# PRX1 Peroxiredoxin PRX1, mitochondrial in Saccharomyces cerevisiae

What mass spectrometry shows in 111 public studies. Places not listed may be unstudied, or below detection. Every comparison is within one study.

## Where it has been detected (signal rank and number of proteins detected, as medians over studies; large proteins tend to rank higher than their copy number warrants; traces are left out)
  meiotic cells | #150 of 2600 (1 study)
  colonies | #150 of 2500 (1 study)
  cultured cells | #520 of 2800 (90 studies, middle half 300 to 920)
  yeast bread (Triticum aestivum with Saccharomyces cerevisiae) | #410 of 1400 (1 study)

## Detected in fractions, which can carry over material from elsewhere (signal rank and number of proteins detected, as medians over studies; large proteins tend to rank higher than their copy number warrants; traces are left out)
  cultured cells, mitochondria | #79 of 2600 (7 studies, 39 to 450)
  cultured cells, nucleus | #370 of 3300 (1 study)
  cultured cells, 3,000 g pellet | #620 of 3900 (1 study)
  cultured cells, vacuoles | #460 of 2000 (2 studies, 430 to 480)
  cultured cells, 1,000 g pellet | #660 of 3900 (1 study)
  cultured cells, soluble fraction | #580 of 2700 (1 study)
  cultured cells, vacuolar membrane | #770 of 2600 (1 study)

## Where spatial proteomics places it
  mitochondrion | yeast cells

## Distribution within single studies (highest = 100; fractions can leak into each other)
  fractions of cultured cells: 30 kDa filter retentate 100, 50 kDa filter retentate 76, 100 kDa filter retentate 42
  fractions of cultured cells: 3,000 g pellet 100, 1,000 g pellet 81, 6,000 g pellet 20, 12,000 g pellet 4

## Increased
  tunicamycin (4 h) vs untreated — wild-type Saccharomyces cerevisiae cells grown in SCD medium — 6.2× (n=4)
  rpn4 deletion vs wild type, both untreated — wild-type Saccharomyces cerevisiae cells grown in SCD medium — 1.6× (n=4)
  tunicamycin (4 h) vs untreated, in rpn4 deletion cells — wild-type Saccharomyces cerevisiae cells grown in SCD medium — 3.9× (n=4)
  37 °C for 30 min then recovery at 25 °C vs 25 °C — soluble fraction of Saccharomyces cerevisiae cultures — 2.1× (n=3)
  42 °C for 30 min then recovery at 25 °C vs 25 °C — soluble fraction of Saccharomyces cerevisiae cultures — 2.2× (n=3)
  nitrogen limitation (C/N 30) vs carbon limitation — Saccharomyces cerevisiae chemostat cultures at dilution rate 0.2 per hour — 1.7× (n=2)
  nitrogen limitation (C/N 50) vs carbon limitation — Saccharomyces cerevisiae chemostat cultures at dilution rate 0.2 per hour — 1.9× (n=2)
  heat stress 37 °C for 30 min vs 25 °C, both with bortezomib — Saccharomyces cerevisiae cells in culture, treated with bortezomib — 1.5× (n=3)
  Zeocin vs untreated, in wild-type cells — chromatin fraction of alpha-factor G1-arrested Saccharomyces cerevisiae cells — 1.4× (n=3)
  42 °C for 60 min vs 25 °C, Hsf1-depleted Msn2/4-deleted cells — Saccharomyces cerevisiae cells — 3× (n=3)
  37 °C for 60 min vs 25 °C, Hsf1-depleted Msn2/4-deleted cells — Saccharomyces cerevisiae cells — 2.5× (n=3)
  H2O2 (0.4 mM, 1 h) vs unstressed, wild-type strain — Saccharomyces cerevisiae wild-type BY4742 cells grown in SCD medium — 2.1× (n=4)
  H2O2 (0.4 mM, 1 h) vs unstressed, eIF4G1-only strain — Saccharomyces cerevisiae homogenic eIF4G1-only strain cells grown in SCD medium — 2.5× (n=4)
  H2O2 (0.4 mM, 1 h) vs unstressed, eIF4G2-only strain — Saccharomyces cerevisiae homogenic eIF4G2-only strain cells grown in SCD medium — 2.3× (n=3)
  41°C for 4 h vs 25°C, in wild-type — Saccharomyces cerevisiae BY4741 cells grown in YPD — 4.4× (n=3)
  heat stress (39 C) vs unstressed — formaldehyde cross-linked total lysate (low-speed clarified) of Saccharomyces cerevisiae cells expressing Myc-tagged Tpk3 — 2× (n=3)
  2 h glycerol at 37°C vs glucose, wild type — Saccharomyces cerevisiae BY4741 cells — 2.2× (n=4)
  8 mM DTT (2 h) vs untreated — whole-cell homogenate of Saccharomyces cerevisiae (strain SSY122) cells grown in SCD medium — 2.3× (n=3)
  2 ug/ml tunicamycin (3 h) vs untreated — whole-cell homogenate of Saccharomyces cerevisiae (strain SSY122) cells grown in SCD medium — 3.9× (n=3)
  ethanol vs glucose as carbon source, wild type — Saccharomyces cerevisiae cells — 12× (n=4)
  prior heat shock vs no heat shock, 1 h glucose starvation — haploid Saccharomyces cerevisiae cells grown in SCD medium — 1.7× (n=4)
  prior heat shock vs no heat shock, 20 h glucose starvation — haploid Saccharomyces cerevisiae cells grown in SCD medium — 1.7× (n=4)
  prior heat shock vs no heat shock, 1 h glucose starvation with antimycin A — haploid Saccharomyces cerevisiae cells grown in SCD medium — 1.6× (n=4)
  prior heat shock vs no heat shock, 20 h glucose starvation with antimycin A — haploid Saccharomyces cerevisiae cells grown in SCD medium — 1.6× (n=4)

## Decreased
  12 °C vs 30 °C — Saccharomyces cerevisiae bioethanol strain Ethanol Red grown in anaerobic glucose-limited chemostats — 2.5× (n=3)
  Hsf1 depletion with Msn2/Msn4 deletion vs wild type, at 37 °C for 60 min — Saccharomyces cerevisiae cells — 3.5× (n=3)
  Hsf1 depletion with Msn2/Msn4 deletion vs wild type, at 25 °C — Saccharomyces cerevisiae cells — 2.4× (n=3)
  Hsf1 depletion with Msn2/Msn4 deletion vs wild type, at 42 °C for 60 min — Saccharomyces cerevisiae cells — 3.3× (n=3)
  Hsf1 depletion with Msn2/Msn4 deletion vs control strain, at 37 °C for 30 min — Saccharomyces cerevisiae anchor-away strain cells — 3.1× (n=3)
  Hsf1 depletion with Msn2/Msn4 deletion vs control strain, at 42 °C for 30 min — Saccharomyces cerevisiae anchor-away strain cells — 2.4× (n=3)
  2 h recovery vs YPE growth, wild type — Saccharomyces cerevisiae cells — 2× (n=3)

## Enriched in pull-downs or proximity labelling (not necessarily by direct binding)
  Pab1-TAP pull-down vs total extract — TAP-tag purifications from Saccharomyces cerevisiae cells vs total protein extract of Saccharomyces cerevisiae cells — 3.4× (n=3)
  Psd1-His vs untagged wild type — Psd1-His containing complexes from mitochondria of Saccharomyces cerevisiae — 3.7× (n=4)